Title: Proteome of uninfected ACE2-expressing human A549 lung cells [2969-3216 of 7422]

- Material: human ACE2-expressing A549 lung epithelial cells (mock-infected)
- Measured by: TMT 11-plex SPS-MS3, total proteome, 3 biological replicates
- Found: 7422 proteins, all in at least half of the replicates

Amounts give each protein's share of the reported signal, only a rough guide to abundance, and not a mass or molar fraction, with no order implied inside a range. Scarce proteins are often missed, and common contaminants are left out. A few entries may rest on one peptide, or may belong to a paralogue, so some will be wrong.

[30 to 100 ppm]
- ABCC4 (ATP-binding cassette sub-family C member 4)
- ABHD11 (sn-1-specific diacylglycerol lipase ABHD11)
- ADPRS (ADP-ribosylhydrolase ARH3)
- AFDN (Afadin)
- AHCYL1 (S-adenosylhomocysteine hydrolase-like protein 1)
- ANAPC1 (Anaphase-promoting complex subunit 1)
- AP1G2 (AP-1 complex subunit gamma-like 2)
- AP3M1 (AP-3 complex subunit mu-1)
- ARF5 (ADP-ribosylation factor 5)
- ARF6 (ADP-ribosylation factor 6)
- ARFGEF2 (Brefeldin A-inhibited guanine nucleotide-exchange protein 2)
- ARHGEF18 (Rho guanine nucleotide exchange factor 18)
- ARL1 (ADP-ribosylation factor-like protein 1)
- ARMC1 (Armadillo repeat-containing protein 1)
- ARPC1A (Actin-related protein 2/3 complex subunit 1A)
- ASMTL (Probable bifunctional dTTP/UTP pyrophosphatase/methyltransferase protein)
- ASRGL1 (Isoaspartyl peptidase/L-asparaginase)
- ATP2B4 (Plasma membrane calcium-transporting ATPase 4)
- ATP6V0A2 (V-type proton ATPase 116 kDa subunit a 2)
- ATP6V1D (V-type proton ATPase subunit D)
- ATP6V1H (V-type proton ATPase subunit H)
- BAIAP2 (BAR/IMD domain-containing adapter protein 2)
- BCAR1 (Breast cancer anti-estrogen resistance protein 1)
- BCAS2 (Pre-mRNA-splicing factor SPF27)
- BCL9L (B-cell CLL/lymphoma 9-like protein)
- C11orf98 (Uncharacterized protein C11orf98)
- C12orf57 (Protein C10)
- CADM1 (Cell adhesion molecule 1)
- CARS2 (Probable cysteine--tRNA ligase, mitochondrial)
- CASKIN2 (Caskin-2)
- CCDC12 (Coiled-coil domain-containing protein 12)
- CCDC51 (Mitochondrial potassium channel)
- CCDC88A (Girdin)
- CCNK (Cyclin-K)
- CDC123 (Translation initiation factor eIF2 assembly protein)
- CDC40 (Pre-mRNA-processing factor 17)
- CDH17 (Cadherin-17)
- CFAP20 (Cilia- and flagella-associated protein 20)
- CGGBP1 (CGG triplet repeat-binding protein 1)
- CHD1L (Chromodomain-helicase-DNA-binding protein 1-like)
- CLU (Clusterin)
- COA3 (Cytochrome c oxidase assembly factor 3 homolog, mitochondrial)
- COG5 (Conserved oligomeric Golgi complex subunit 5)
- COG6 (Conserved oligomeric Golgi complex subunit 6)
- COMMD10 (COMM domain-containing protein 10)
- COPZ1 (Coatomer subunit zeta-1)
- COQ9 (Ubiquinone biosynthesis protein COQ9, mitochondrial)
- CP (Ceruloplasmin)
- CPSF2 (Cleavage and polyadenylation specificity factor subunit 2)
- CREBBP (CREB-binding protein)
- CRIM1 (Cysteine-rich motor neuron 1 protein)
- DCK (Deoxycytidine kinase)
- DCTN3 (Dynactin subunit 3)
- DCXR (L-xylulose reductase)
- DDX10 (Probable ATP-dependent RNA helicase DDX10)
- DDX20 (Probable ATP-dependent RNA helicase DDX20)
- DDX56 (Probable ATP-dependent RNA helicase DDX56)
- DENND10 (DENN domain-containing protein 10)
- DERL1 (Derlin-1)
- DHCR24 (Delta(24)-sterol reductase)
- DNAJB6 (DnaJ homolog subfamily B member 6)
- DNPEP (Aspartyl aminopeptidase)
- DOCK10 (Dedicator of cytokinesis protein 10)
- DOHH (Deoxyhypusine hydroxylase)
- DSN1 (Kinetochore-associated protein DSN1 homolog)
- DTD1 (D-aminoacyl-tRNA deacylase 1)
- DYNLL2 (Dynein light chain 2, cytoplasmic)
- EAPP (E2F-associated phosphoprotein)
- EARS2 (Nondiscriminating glutamyl-tRNA synthetase EARS2, mitochondrial)
- EHBP1L1 (EH domain-binding protein 1-like protein 1)
- EHD3 (EH domain-containing protein 3)
- ERCC2 (General transcription and DNA repair factor IIH helicase subunit XPD)
- EXOC6B (Exocyst complex component 6B)
- EXOSC1 (Exosome complex component CSL4)
- FAM120C (Constitutive coactivator of PPAR-gamma-like protein 2)
- FAM83H (Protein FAM83H)
- FCHO2 (F-BAR domain only protein 2)
- FKBP11 (Peptidyl-prolyl cis-trans isomerase FKBP11)
- FNBP4 (Formin-binding protein 4)
- FNTA (Protein farnesyltransferase/geranylgeranyltransferase type-1 subunit alpha)
- GET4 (Golgi to ER traffic protein 4 homolog)
- GFM2 (Ribosome-releasing factor 2, mitochondrial)
- GHITM (Growth hormone-inducible transmembrane protein)
- GNAI3 (Guanine nucleotide-binding protein G(i) subunit alpha-3)
- GPHN (Gephyrin)
- GRAMD1B (Protein Aster-B)
- GSDMD (Gasdermin-D)
- GSTZ1 (Maleylacetoacetate isomerase)
- GTF2F2 (General transcription factor IIF subunit 2)
- GTF3C5 (General transcription factor 3C polypeptide 5)
- GYS1 (Glycogen [starch] synthase, muscle)
- HACD2 (Very-long-chain (3R)-3-hydroxyacyl-CoA dehydratase 2)
- HDDC2 (5'-deoxynucleotidase HDDC2)
- HECTD3 (E3 ubiquitin-protein ligase HECTD3)
- HPCAL1 (Hippocalcin-like protein 1)
- HS1BP3 (HCLS1-binding protein 3)
- HSD17B7 (3-keto-steroid reductase/17-beta-hydroxysteroid dehydrogenase 7)
- IAH1 (Isoamyl acetate-hydrolyzing esterase 1 homolog)
- IDH3G (Isocitrate dehydrogenase [NAD] subunit gamma, mitochondrial)
- ISYNA1 (Inositol-3-phosphate synthase 1)
- JMJD6 (Bifunctional arginine demethylase and lysyl-hydroxylase JMJD6)
- KDM1A (Lysine-specific histone demethylase 1A)
- KIAA1217 (Sickle tail protein homolog)
- KIF15 (Kinesin-like protein KIF15)
- KRI1 (Protein KRI1 homolog)
- LARS2 (Leucine--tRNA ligase, mitochondrial)
- LDLR (Low-density lipoprotein receptor)
- LGALS8 (Galectin-8)
- LSG1 (Large subunit GTPase 1 homolog)
- LUC7L (Putative RNA-binding protein Luc7-like 1)
- MAGED1 (Melanoma-associated antigen D1)
- MAP1LC3B2 (Microtubule-associated protein 1 light chain 3 beta 2)
- MAP2K4 (Dual specificity mitogen-activated protein kinase kinase 4)
- MAST4 (Microtubule-associated serine/threonine-protein kinase 4)
- METTL13 (eEF1A lysine and N-terminal methyltransferase)
- MFAP1 (Microfibrillar-associated protein 1)
- MGME1 (Mitochondrial genome maintenance exonuclease 1)
- MICAL3 ([F-actin]-monooxygenase MICAL3)
- MMGT1 (ER membrane protein complex subunit 5)
- MMS19 (MMS19 nucleotide excision repair protein homolog)
- MPDZ (Multiple PDZ domain protein)
- MPHOSPH6 (M-phase phosphoprotein 6)
- MRPL15 (Large ribosomal subunit protein uL15m)
- MRPL17 (Large ribosomal subunit protein bL17m)
- MRPL30 (Large ribosomal subunit protein uL30m)
- MRPL41 (Large ribosomal subunit protein mL41)
- MRPL44 (Large ribosomal subunit protein mL44)
- MRPL45 (Large ribosomal subunit protein mL45)
- MRPL55 (Large ribosomal subunit protein mL55)
- MRPS17 (Small ribosomal subunit protein uS17m)
- MRPS6 (Small ribosomal subunit protein bS6m)
- MTX1 (Metaxin-1)
- NBAS (NBAS subunit of NRZ tethering complex)
- NDUFB9 (NADH dehydrogenase [ubiquinone] 1 beta subcomplex subunit 9)
- NDUFS2 (NADH dehydrogenase [ubiquinone] iron-sulfur protein 2, mitochondrial)
- NECAP2 (Adaptin ear-binding coat-associated protein 2)
- NEPRO (Nucleolus and neural progenitor protein)
- NFS1 (Cysteine desulfurase)
- NOP53 (Ribosome biogenesis protein NOP53)
- NRAS (GTPase NRas)
- NTPCR (Cancer-related nucleoside-triphosphatase)
- NUDT19 (Acyl-coenzyme A diphosphatase NUDT19)
- NXN (Nucleoredoxin)
- ORC3 (Origin recognition complex subunit 3)
- OS9 (Protein OS-9)
- OSGEP (tRNA N6-adenosine threonylcarbamoyltransferase)
- PARG (Poly(ADP-ribose) glycohydrolase)
- PATL1 (Protein PAT1 homolog 1)
- PBXIP1 (Pre-B-cell leukemia transcription factor-interacting protein 1)
- PCF11 (Pre-mRNA cleavage complex 2 protein Pcf11)
- PDCD10 (Programmed cell death protein 10)
- PEX1 (Peroxisomal ATPase PEX1)
- PFKFB3 (6-phosphofructo-2-kinase/fructose-2,6-bisphosphatase 3)
- PHF3 (PHD finger protein 3)
- PHGDH (D-3-phosphoglycerate dehydrogenase)
- PHIP (PH-interacting protein)
- PHLDA1 (Pleckstrin homology-like domain family A member 1)
- PHRF1 (PHD and RING finger domain-containing protein 1)
- PHYH (Phytanoyl-CoA dioxygenase, peroxisomal)
- PI4K2A (Phosphatidylinositol 4-kinase type 2-alpha)
- PIN1 (Peptidyl-prolyl cis-trans isomerase NIMA-interacting 1)
- PLRG1 (Pleiotropic regulator 1)
- PLXND1 (Plexin-D1)
- POLR3A (DNA-directed RNA polymerase III subunit RPC1)
- PPIC (Peptidyl-prolyl cis-trans isomerase C)
- PPM1F (Protein phosphatase 1F)
- PPP1R13L (RelA-associated inhibitor)
- PPP1R2 (Protein phosphatase inhibitor 2)
- PPP1R21 (Protein phosphatase 1 regulatory subunit 21)
- PPP2R5C (Serine/threonine-protein phosphatase 2A 56 kDa regulatory subunit gamma isoform)
- PPP4R3B (Serine/threonine-protein phosphatase 4 regulatory subunit 3B)
- PPWD1 (Peptidylprolyl isomerase domain and WD repeat-containing protein 1)
- PREB (Guanine nucleotide-exchange factor SEC12)
- PRMT3 (Protein arginine N-methyltransferase 3)
- PTPN9 (Tyrosine-protein phosphatase non-receptor type 9)
- PUDP (Pseudouridine-5'-phosphatase)
- PWP2 (Periodic tryptophan protein 2 homolog)
- RAB4B (Ras-related protein Rab-4B)
- RAB5B (Ras-related protein Rab-5B)
- RABL6 (Rab-like protein 6)
- RALB (Ras-related protein Ral-B)
- RAPH1 (Ras-associated and pleckstrin homology domains-containing protein 1)
- RBM15 (RNA-binding protein 15)
- RBM6 (RNA-binding protein 6)
- RCL1 (RNA 3'-terminal phosphate cyclase-like protein)
- REEP3 (Receptor expression-enhancing protein 3)
- RFC2 (Replication factor C subunit 2)
- RFK (Riboflavin kinase)
- RHPN2 (Rhophilin-2)
- RRP15 (RRP15-like protein)
- S100A3 (Protein S100-A3)
- SACM1L (Phosphatidylinositol-3-phosphatase SAC1)
- SAMD4B (Protein Smaug homolog 2)
- SAP30BP (SAP30-binding protein)
- SCAF8 (SR-related and CTD-associated factor 8)
- SCCPDH (Saccharopine dehydrogenase-like oxidoreductase)
- SCML2 (Sex comb on midleg-like protein 2)
- SCO2 (Protein SCO2 homolog, mitochondrial)
- SCRN2 (Secernin-2)
- SEH1L (Nucleoporin SEH1)
- SEL1L (Protein sel-1 homolog 1)
- SF3B4 (Splicing factor 3B subunit 4)
- SIRPA (Tyrosine-protein phosphatase non-receptor type substrate 1)
- SLC25A22 (Mitochondrial glutamate carrier 1)
- SLC27A4 (Long-chain fatty acid transport protein 4)
- SLC33A1 (Acetyl-coenzyme A transporter 1)
- SLC39A10 (Zinc transporter ZIP10)
- SLFN11 (Schlafen family member 11)
- SMARCB1 (SWI/SNF-related matrix-associated actin-dependent regulator of chromatin subfamily B member 1)
- SMARCD2 (SWI/SNF-related matrix-associated actin-dependent regulator of chromatin subfamily D member 2)
- SMG1 (Serine/threonine-protein kinase SMG1)
- SMG6 (Telomerase-binding protein EST1A)
- SNRPC (U1 small nuclear ribonucleoprotein C)
- SRGAP2 (SLIT-ROBO Rho GTPase-activating protein 2)
- SRPK1 (SRSF protein kinase 1)
- STRN4 (Striatin-4)
- SUN1 (SUN domain-containing protein 1)
- SUPV3L1 (ATP-dependent RNA helicase SUPV3L1, mitochondrial)
- SYNJ2 (Synaptojanin-2)
- TBC1D2 (TBC1 domain family member 2A)
- TBC1D23 (TBC1 domain family member 23)
- THSD4 (Thrombospondin type-1 domain-containing protein 4)
- TIA1 (Cytotoxic granule associated RNA binding protein TIA1)
- TMA7 (Translation machinery-associated protein 7)
- TMEM205 (Transmembrane protein 205)
- TMOD1 (Tropomodulin-1)
- TMOD2 (Tropomodulin-2)
- TMSB10 (Thymosin beta-10)
- TRIM56 (E3 ubiquitin-protein ligase TRIM56)
- TRUB1 (Pseudouridylate synthase TRUB1)
- TSPAN15 (Tetraspanin-15)
- TUBGCP2 (Gamma-tubulin complex component 2)
- UBE2Q1 (Ubiquitin-conjugating enzyme E2 Q1)
- UBXN7 (UBX domain-containing protein 7)
- UFM1 (Ubiquitin-fold modifier 1)
- UHRF1 (E3 ubiquitin-protein ligase UHRF1)
- UQCR10 (Cytochrome b-c1 complex subunit 9)
- USP13 (Ubiquitin carboxyl-terminal hydrolase 13)
- VPS36 (Vacuolar protein-sorting-associated protein 36)
- WDR26 (WD repeat-containing protein 26)
- WDR77 (Methylosome protein WDR77)
- WTAP (Pre-mRNA-splicing regulator WTAP)
- ZC3H13 (Zinc finger CCCH domain-containing protein 13)
- ZC3HAV1L (Zinc finger CCCH-type antiviral protein 1-like)
- ZDHHC13 (Palmitoyltransferase ZDHHC13)
- ZNF598 (E3 ubiquitin-protein ligase ZNF598)
- ZNRD2 (Protein ZNRD2)
- ZPR1 (Zinc finger protein ZPR1)